Proteins of the cerebral cortex in vehicle-injected 5xFAD mice (rows 1–237 of 6656)

This page covers cortex from adult 5xFAD mice given an intracerebroventricular injection of artificial cerebrospinal fluid. These mice carry transgenes for human amyloid precursor protein and presenilin-1 with familial Alzheimer's disease mutations, and they develop amyloid plaques early. The animals were vehicle controls in a study of an antisense oligonucleotide that blocks hnRNP R from binding tau (Mapt) mRNA, which is meant to lower tau in axons.

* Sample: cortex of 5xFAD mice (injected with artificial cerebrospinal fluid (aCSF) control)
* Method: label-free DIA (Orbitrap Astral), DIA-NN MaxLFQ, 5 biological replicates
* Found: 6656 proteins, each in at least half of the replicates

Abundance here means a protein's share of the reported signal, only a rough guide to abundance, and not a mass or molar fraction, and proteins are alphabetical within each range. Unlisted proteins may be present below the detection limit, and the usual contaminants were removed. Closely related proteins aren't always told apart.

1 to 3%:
{"gene": "Actb/Actg1", "description": "Actin, cytoplasmic 1"}
{"gene": "Aldoa", "description": "Fructose-bisphosphate aldolase A"}
{"gene": "Atp1a3", "description": "Sodium/potassium-transporting ATPase subunit alpha-3"}
{"gene": "Gapdh", "description": "Glyceraldehyde-3-phosphate dehydrogenase"}
{"gene": "Mdh1", "description": "Malate dehydrogenase, cytoplasmic"}

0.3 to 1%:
{"gene_name": "Aco2", "protein_name": "Aconitate hydratase, mitochondrial"}
{"gene_name": "Atp1a1", "protein_name": "Sodium/potassium-transporting ATPase subunit alpha-1"}
{"gene_name": "Atp1b1", "protein_name": "Sodium/potassium-transporting ATPase subunit beta-1"}
{"gene_name": "Atp5f1a", "protein_name": "ATP synthase F(1) complex subunit alpha, mitochondrial"}
{"gene_name": "Atp5f1b", "protein_name": "ATP synthase F(1) complex catalytic subunit beta, mitochondrial"}
{"gene_name": "Calm3", "protein_name": "Calmodulin-3"}
{"gene_name": "Cfl1", "protein_name": "Cofilin-1"}
{"gene_name": "Ckb", "protein_name": "Creatine kinase B-type"}
{"gene_name": "Cox4i1", "protein_name": "Cytochrome c oxidase subunit 4 isoform 1, mitochondrial"}
{"gene_name": "Cox5b", "protein_name": "Cytochrome c oxidase subunit 5B, mitochondrial"}
{"gene_name": "Cplx1", "protein_name": "Complexin-1"}
{"gene_name": "Cs", "protein_name": "Citrate synthase, mitochondrial"}
{"gene_name": "Dnm1", "protein_name": "Dynamin-1"}
{"gene_name": "Dpysl2", "protein_name": "Dihydropyrimidinase-related protein 2"}
{"gene_name": "Eno1", "protein_name": "Alpha-enolase"}
{"gene_name": "Gdi1", "protein_name": "Rab GDP dissociation inhibitor alpha"}
{"gene_name": "Gnao1", "protein_name": "Guanine nucleotide-binding protein G(o) subunit alpha"}
{"gene_name": "Got1", "protein_name": "Aspartate aminotransferase, cytoplasmic"}
{"gene_name": "Got2", "protein_name": "Aspartate aminotransferase, mitochondrial"}
{"gene_name": "Gpm6a", "protein_name": "Neuronal membrane glycoprotein M6-a"}
{"gene_name": "Hsp90ab1", "protein_name": "Heat shock protein HSP 90-beta"}
{"gene_name": "Hspa8", "protein_name": "Heat shock cognate 71 kDa protein"}
{"gene_name": "Hspe1", "protein_name": "10 kDa heat shock protein, mitochondrial"}
{"gene_name": "Ldhb", "protein_name": "L-lactate dehydrogenase B chain"}
{"gene_name": "Mdh2", "protein_name": "Malate dehydrogenase, mitochondrial"}
{"gene_name": "Pcp4", "protein_name": "Calmodulin regulator protein PCP4"}
{"gene_name": "Pebp1", "protein_name": "Phosphatidylethanolamine-binding protein 1"}
{"gene_name": "Pgk1", "protein_name": "Phosphoglycerate kinase 1"}
{"gene_name": "Pkm", "protein_name": "Pyruvate kinase PKM"}
{"gene_name": "Plp1", "protein_name": "Myelin proteolipid protein"}
{"gene_name": "Ppia", "protein_name": "Peptidyl-prolyl cis-trans isomerase A"}
{"gene_name": "Prdx5", "protein_name": "Peroxiredoxin-5, mitochondrial"}
{"gene_name": "Prdx6", "protein_name": "Peroxiredoxin-6"}
{"gene_name": "Slc25a3", "protein_name": "Solute carrier family 25 member 3"}
{"gene_name": "Slc25a4", "protein_name": "ADP/ATP translocase 1"}
{"gene_name": "Slc25a5", "protein_name": "ADP/ATP translocase 2"}
{"gene_name": "Snca", "protein_name": "Alpha-synuclein"}
{"gene_name": "Stxbp1", "protein_name": "Syntaxin-binding protein 1"}
{"gene_name": "Syn1", "protein_name": "Synapsin-1"}
{"gene_name": "Tppp", "protein_name": "Tubulin polymerization-promoting protein"}
{"gene_name": "Tuba1c", "protein_name": "Tubulin alpha-1C chain"}
{"gene_name": "Tuba4a", "protein_name": "Tubulin alpha-4A chain"}
{"gene_name": "Tubb3", "protein_name": "Tubulin beta-3 chain"}
{"gene_name": "Ywhae", "protein_name": "14-3-3 protein epsilon"}
{"gene_name": "Ywhaz", "protein_name": "14-3-3 protein zeta/delta"}

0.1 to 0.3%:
{"gene_name": "Abat", "protein_name": "4-aminobutyrate aminotransferase, mitochondrial"}
{"gene_name": "Acat1", "protein_name": "Acetyl-CoA acetyltransferase, mitochondrial"}
{"gene_name": "Acot7", "protein_name": "Cytosolic acyl coenzyme A thioester hydrolase"}
{"gene_name": "Ak1", "protein_name": "Adenylate kinase isoenzyme 1"}
{"gene_name": "Aldoc", "protein_name": "Fructose-bisphosphate aldolase C"}
{"gene_name": "Amph", "protein_name": "Amphiphysin"}
{"gene_name": "Anxa5", "protein_name": "Annexin A5"}
{"gene_name": "Ap2a1", "protein_name": "AP-2 complex subunit alpha-1"}
{"gene_name": "Ap2b1", "protein_name": "AP-2 complex subunit beta"}
{"gene_name": "Ap2s1", "protein_name": "AP-2 complex subunit sigma"}
{"gene_name": "Apoe", "protein_name": "Apolipoprotein E"}
{"gene_name": "Arf2", "protein_name": "ADP-ribosylation factor 2"}
{"gene_name": "Arf5", "protein_name": "ADP-ribosylation factor 5"}
{"gene_name": "Arhgdia", "protein_name": "Rho GDP-dissociation inhibitor 1"}
{"gene_name": "Arl6ip5", "protein_name": "PRA1 family protein 3"}
{"gene_name": "Atp1a2", "protein_name": "Sodium/potassium-transporting ATPase subunit alpha-2"}
{"gene_name": "Atp1b2", "protein_name": "Sodium/potassium-transporting ATPase subunit beta-2"}
{"gene_name": "Atp2b1", "protein_name": "Plasma membrane calcium-transporting ATPase 1"}
{"gene_name": "Atp2b2", "protein_name": "Plasma membrane calcium-transporting ATPase 2"}
{"gene_name": "Atp5f1c", "protein_name": "ATP synthase F(1) complex subunit gamma, mitochondrial"}
{"gene_name": "Atp5pb", "protein_name": "ATP synthase peripheral stalk subunit b, mitochondrial"}
{"gene_name": "Atp5pd", "protein_name": "ATP synthase peripheral stalk subunit d, mitochondrial"}
{"gene_name": "Atp5pf", "protein_name": "ATP synthase peripheral stalk subunit F6, mitochondrial"}
{"gene_name": "Atp5po", "protein_name": "ATP synthase peripheral stalk subunit OSCP, mitochondrial"}
{"gene_name": "Bin1", "protein_name": "Myc box-dependent-interacting protein 1"}
{"gene_name": "Ca2", "protein_name": "Carbonic anhydrase 2"}
{"gene_name": "Cadm2", "protein_name": "Cell adhesion molecule 2"}
{"gene_name": "Cadm3", "protein_name": "Cell adhesion molecule 3"}
{"gene_name": "Calb2", "protein_name": "Calretinin"}
{"gene_name": "Calr", "protein_name": "Calreticulin"}
{"gene_name": "Camkv", "protein_name": "CaM kinase-like vesicle-associated protein"}
{"gene_name": "Cap2", "protein_name": "Adenylyl cyclase-associated protein 2"}
{"gene_name": "Capza2", "protein_name": "F-actin-capping protein subunit alpha-2"}
{"gene_name": "Ckmt1", "protein_name": "Creatine kinase U-type, mitochondrial"}
{"gene_name": "Cnp", "protein_name": "2',3'-cyclic-nucleotide 3'-phosphodiesterase"}
{"gene_name": "Cnrip1", "protein_name": "CB1 cannabinoid receptor-interacting protein 1"}
{"gene_name": "Cotl1", "protein_name": "Coactosin-like protein"}
{"gene_name": "Cox6c", "protein_name": "Cytochrome c oxidase subunit 6C"}
{"gene_name": "Cox7a2", "protein_name": "Cytochrome c oxidase subunit 7A2, mitochondrial"}
{"gene_name": "Crmp1", "protein_name": "Dihydropyrimidinase-related protein 1"}
{"gene_name": "Ctsd", "protein_name": "Cathepsin D"}
{"gene_name": "Cycs", "protein_name": "Cytochrome c, somatic"}
{"gene_name": "Dbi", "protein_name": "Acyl-CoA-binding protein"}
{"gene_name": "Ddah1", "protein_name": "N(G),N(G)-dimethylarginine dimethylaminohydrolase 1"}
{"gene_name": "Dld", "protein_name": "Dihydrolipoyl dehydrogenase, mitochondrial"}
{"gene_name": "Dlst", "protein_name": "Dihydrolipoyllysine-residue succinyltransferase component of 2-oxoglutarate dehydrogenase complex, mitochondrial"}
{"gene_name": "Eef1a2", "protein_name": "Elongation factor 1-alpha 2"}
{"gene_name": "Efhd2", "protein_name": "EF-hand domain-containing protein D2"}
{"gene_name": "Eno2", "protein_name": "Gamma-enolase"}
{"gene_name": "Fabp3", "protein_name": "Fatty acid-binding protein, heart"}
{"gene_name": "Fabp5", "protein_name": "Fatty acid-binding protein 5"}
{"gene_name": "Fkbp2", "protein_name": "Peptidyl-prolyl cis-trans isomerase FKBP2"}
{"gene_name": "Fscn1", "protein_name": "Fascin"}
{"gene_name": "Fth1", "protein_name": "Ferritin heavy chain"}
{"gene_name": "Gda", "protein_name": "Guanine deaminase"}
{"gene_name": "Gdi2", "protein_name": "Rab GDP dissociation inhibitor beta"}
{"gene_name": "Glo1", "protein_name": "Lactoylglutathione lyase"}
{"gene_name": "Glud1", "protein_name": "Glutamate dehydrogenase 1, mitochondrial"}
{"gene_name": "Gnb1", "protein_name": "Guanine nucleotide-binding protein G(I)/G(S)/G(T) subunit beta-1"}
{"gene_name": "Gpd2", "protein_name": "Glycerol-3-phosphate dehydrogenase, mitochondrial"}
{"gene_name": "Gpi", "protein_name": "Glucose-6-phosphate isomerase"}
{"gene_name": "Gpm6b", "protein_name": "Neuronal membrane glycoprotein M6-b"}
{"gene_name": "Gstm1", "protein_name": "Glutathione S-transferase Mu 1"}
{"gene_name": "Gstm5", "protein_name": "Glutathione S-transferase Mu 5"}
{"gene_name": "Hbb-bs", "protein_name": "Beta-globin"}
{"gene_name": "Hexb", "protein_name": "Beta-hexosaminidase subunit beta"}
{"gene_name": "Hint1", "protein_name": "Adenosine 5'-monophosphoramidase HINT1"}
{"gene_name": "Hk1", "protein_name": "Hexokinase-1"}
{"gene_name": "Hpca", "protein_name": "Neuron-specific calcium-binding protein hippocalcin"}
{"gene_name": "Hspa9", "protein_name": "Stress-70 protein, mitochondrial"}
{"gene_name": "Hspd1", "protein_name": "60 kDa heat shock protein, mitochondrial"}
{"gene_name": "Idh2", "protein_name": "Isocitrate dehydrogenase [NADP], mitochondrial"}
{"gene_name": "Idh3a", "protein_name": "Isocitrate dehydrogenase [NAD] subunit alpha, mitochondrial"}
{"gene_name": "Impa1", "protein_name": "Inositol monophosphatase 1"}
{"gene_name": "Kxd1", "protein_name": "KxDL motif-containing protein 1"}
{"gene_name": "Lcp1", "protein_name": "Plastin-2"}
{"gene_name": "Ldha", "protein_name": "L-lactate dehydrogenase A chain"}
{"gene_name": "Map2", "protein_name": "Microtubule-associated protein 2"}
{"gene_name": "Map6", "protein_name": "Microtubule-associated protein 6"}
{"gene_name": "Mapt", "protein_name": "Microtubule-associated protein tau"}
{"gene_name": "Mbp", "protein_name": "Myelin basic protein"}
{"gene_name": "Mif", "protein_name": "Macrophage migration inhibitory factor"}
{"gene_name": "Mog", "protein_name": "Myelin-oligodendrocyte glycoprotein"}
{"gene_name": "Mtco2", "protein_name": "Cytochrome c oxidase subunit 2"}
{"gene_name": "Mtpn", "protein_name": "Myotrophin"}
{"gene_name": "Napa", "protein_name": "Alpha-soluble NSF attachment protein"}
{"gene_name": "Napb", "protein_name": "Beta-soluble NSF attachment protein"}
{"gene_name": "Ncam1", "protein_name": "Neural cell adhesion molecule 1"}
{"gene_name": "Ncdn", "protein_name": "Neurochondrin"}
{"gene_name": "Ndrg2", "protein_name": "Protein NDRG2"}
{"gene_name": "Ndufa13", "protein_name": "NADH dehydrogenase [ubiquinone] 1 alpha subcomplex subunit 13"}
{"gene_name": "Ndufa4", "protein_name": "Cytochrome c oxidase subunit NDUFA4"}
{"gene_name": "Ndufs1", "protein_name": "NADH-ubiquinone oxidoreductase 75 kDa subunit, mitochondrial"}
{"gene_name": "Ndufv2", "protein_name": "NADH dehydrogenase [ubiquinone] flavoprotein 2, mitochondrial"}
{"gene_name": "Nme1", "protein_name": "Nucleoside diphosphate kinase A"}
{"gene_name": "Nptn", "protein_name": "Neuroplastin"}
{"gene_name": "Nsf", "protein_name": "Vesicle-fusing ATPase"}
{"gene_name": "Nudt3", "protein_name": "Diphosphoinositol polyphosphate phosphohydrolase 1"}
{"gene_name": "Pak1", "protein_name": "Serine/threonine-protein kinase PAK 1"}
{"gene_name": "Pdxp", "protein_name": "Chronophin"}
{"gene_name": "Pfkm", "protein_name": "ATP-dependent 6-phosphofructokinase, muscle type"}
{"gene_name": "Pfn1", "protein_name": "Profilin-1"}
{"gene_name": "Pfn2", "protein_name": "Profilin-2"}
{"gene_name": "Pgam1", "protein_name": "Phosphoglycerate mutase 1"}
{"gene_name": "Pld3", "protein_name": "5'-3' exonuclease PLD3"}
{"gene_name": "Ppp2r1a", "protein_name": "Serine/threonine-protein phosphatase 2A 65 kDa regulatory subunit A alpha isoform"}
{"gene_name": "Ppp3ca", "protein_name": "Protein phosphatase 3 catalytic subunit alpha"}
{"gene_name": "Ppp3r1", "protein_name": "Calcineurin subunit B type 1"}
{"gene_name": "Prdx1", "protein_name": "Peroxiredoxin-1"}
{"gene_name": "Prdx2", "protein_name": "Peroxiredoxin-2"}
{"gene_name": "Psap", "protein_name": "Prosaposin"}
{"gene_name": "Psma1", "protein_name": "Proteasome subunit alpha type-1"}
{"gene_name": "Qdpr", "protein_name": "Dihydropteridine reductase"}
{"gene_name": "Rab10", "protein_name": "Ras-related protein Rab-10"}
{"gene_name": "Rab14", "protein_name": "Ras-related protein Rab-14"}
{"gene_name": "Rab3a", "protein_name": "Ras-related protein Rab-3A"}
{"gene_name": "Rab5b", "protein_name": "Ras-related protein Rab-5B"}
{"gene_name": "Rab7a", "protein_name": "Ras-related protein Rab-7a"}
{"gene_name": "Rplp2", "protein_name": "Large ribosomal subunit protein P2"}
{"gene_name": "Rtn4", "protein_name": "Reticulon-4"}
{"gene_name": "Septin11", "protein_name": "Septin-11"}
{"gene_name": "Sfn", "protein_name": "14-3-3 protein sigma"}
{"gene_name": "Sh3gl2", "protein_name": "Endophilin-A1"}
{"gene_name": "Sirpa", "protein_name": "Tyrosine-protein phosphatase non-receptor type substrate 1"}
{"gene_name": "Sirt2", "protein_name": "NAD-dependent protein deacetylase sirtuin-2"}
{"gene_name": "Slc17a7", "protein_name": "Vesicular glutamate transporter 1"}
{"gene_name": "Slc1a2", "protein_name": "Excitatory amino acid transporter 2"}
{"gene_name": "Slc25a12", "protein_name": "Electrogenic aspartate/glutamate antiporter SLC25A12, mitochondrial"}
{"gene_name": "Slc25a18", "protein_name": "Mitochondrial glutamate carrier 2"}
{"gene_name": "Slc25a22", "protein_name": "Mitochondrial glutamate carrier 1"}
{"gene_name": "Slc6a6", "protein_name": "Sodium- and chloride-dependent taurine transporter"}
{"gene_name": "Snap25", "protein_name": "Synaptosomal-associated protein 25"}
{"gene_name": "Sncb", "protein_name": "Beta-synuclein"}
{"gene_name": "Sod1", "protein_name": "Superoxide dismutase [Cu-Zn]"}
{"gene_name": "Sod2", "protein_name": "Superoxide dismutase [Mn], mitochondrial"}
{"gene_name": "Stip1", "protein_name": "Stress-induced-phosphoprotein 1"}
{"gene_name": "Stmn1", "protein_name": "Stathmin"}
{"gene_name": "Stx1b", "protein_name": "Syntaxin-1B"}
{"gene_name": "Syn2", "protein_name": "Synapsin-2"}
{"gene_name": "Syt1", "protein_name": "Synaptotagmin-1"}
{"gene_name": "Tagln3", "protein_name": "Transgelin-3"}
{"gene_name": "Tpi1", "protein_name": "Triosephosphate isomerase"}
{"gene_name": "Ttyh1", "protein_name": "Protein tweety homolog 1"}
{"gene_name": "Tubb4a", "protein_name": "Tubulin beta-4A chain"}
{"gene_name": "Txn", "protein_name": "Thioredoxin"}
{"gene_name": "Ube2n", "protein_name": "Ubiquitin-conjugating enzyme E2 N"}
{"gene_name": "Ube2v2", "protein_name": "Ubiquitin-conjugating enzyme E2 variant 2"}
{"gene_name": "Uchl1", "protein_name": "Ubiquitin carboxyl-terminal hydrolase isozyme L1"}
{"gene_name": "Uqcrb", "protein_name": "Cytochrome b-c1 complex subunit 7"}
{"gene_name": "Uqcrc1", "protein_name": "Cytochrome b-c1 complex subunit 1, mitochondrial"}
{"gene_name": "Uqcrfs1", "protein_name": "Cytochrome b-c1 complex subunit Rieske, mitochondrial"}
{"gene_name": "Vdac1", "protein_name": "Non-selective voltage-gated ion channel VDAC1"}
{"gene_name": "Vdac2", "protein_name": "Non-selective voltage-gated ion channel VDAC2"}
{"gene_name": "Vsnl1", "protein_name": "Visinin-like protein 1"}
{"gene_name": "Ywhab", "protein_name": "14-3-3 protein beta/alpha"}
{"gene_name": "Ywhag", "protein_name": "14-3-3 protein gamma"}
{"gene_name": "Ywhah", "protein_name": "14-3-3 protein eta"}
{"gene_name": "Ywhaq", "protein_name": "14-3-3 protein theta"}

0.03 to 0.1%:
{"gene": "Acp1", "protein_name": "Low molecular weight phosphotyrosine protein phosphatase"}
{"gene": "Alcam", "protein_name": "CD166 antigen"}
{"gene": "Atp6v1a", "protein_name": "V-type proton ATPase catalytic subunit A"}
{"gene": "Basp1", "protein_name": "Brain acid soluble protein 1"}
{"gene": "Cap1", "protein_name": "Adenylyl cyclase-associated protein 1"}
{"gene": "Capzb", "protein_name": "F-actin-capping protein subunit beta"}
{"gene": "Cmpk1", "protein_name": "UMP-CMP kinase"}
{"gene": "Cst3", "protein_name": "Cystatin-C"}
{"gene": "Dnm1l", "protein_name": "Dynamin-1-like protein"}
{"gene": "Eif5a", "protein_name": "Eukaryotic translation initiation factor 5A-1"}
{"gene": "Fh", "protein_name": "Fumarate hydratase, mitochondrial"}
{"gene": "Glod4", "protein_name": "Glyoxalase domain-containing protein 4"}
{"gene": "Gna11", "protein_name": "Guanine nucleotide-binding protein subunit alpha-11"}
{"gene": "Gsta4", "protein_name": "Glutathione S-transferase A4"}
{"gene": "Hsp90aa1", "protein_name": "Heat shock protein HSP 90-alpha"}
{"gene": "Hspa4", "protein_name": "Heat shock 70 kDa protein 4"}
{"gene": "Ncald", "protein_name": "Neurocalcin-delta"}
{"gene": "Nfasc", "protein_name": "Neurofascin"}
{"gene": "Pdia3", "protein_name": "Protein disulfide-isomerase A3"}
{"gene": "Phf24", "protein_name": "PHD finger protein 24"}
{"gene": "Prdx4", "protein_name": "Peroxiredoxin-4"}
{"gene": "Pvalb", "protein_name": "Parvalbumin alpha"}
{"gene": "Ran", "protein_name": "GTP-binding nuclear protein Ran"}
{"gene": "Rap1b", "protein_name": "Ras-related protein Rap-1b"}
{"gene": "Sfxn3", "protein_name": "Sideroflexin-3"}
{"gene": "Sfxn5", "protein_name": "Sideroflexin-5"}
{"gene": "Slc3a2", "protein_name": "Amino acid transporter heavy chain SLC3A2"}
{"gene": "Tubb5", "protein_name": "Tubulin beta-5 chain"}
{"gene": "Uba1", "protein_name": "Ubiquitin-like modifier-activating enzyme 1"}

Neuronal proteins lead the list: the neuron-specific sodium pump subunit alpha-3 comes first, with abundant glycolytic enzymes, and presynaptic proteins such as complexin-1, Munc18-1 (Stxbp1), dynamin-1 and synapsin-1 also rank among the top fifty. Myelin proteolipid protein and the glial-enriched Tppp also rank high, which shows that white-matter and oligodendrocyte material is part of the dissected tissue.